Zinc finger CCHC domain-containing protein 14 (Zcchc14) in Mus musculus

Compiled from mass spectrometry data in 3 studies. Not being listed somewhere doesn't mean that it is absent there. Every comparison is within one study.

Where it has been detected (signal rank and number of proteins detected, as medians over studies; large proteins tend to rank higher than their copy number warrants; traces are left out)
colon | #4600 of 8800 (1 study)

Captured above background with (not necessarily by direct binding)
anti-KLF5 and control IgG immunoprecipitations from mouse E14 embryonic stem cells | KLF5 antibody pull-down vs IgG control | quantified only in ESC KLF5 (n=3)
biotinylated proteins captured from hippocampal CA1 pyramidal neurons of mice | Homer1 intrabody-TurboID vs control TurboID | 4.7-fold (n=4)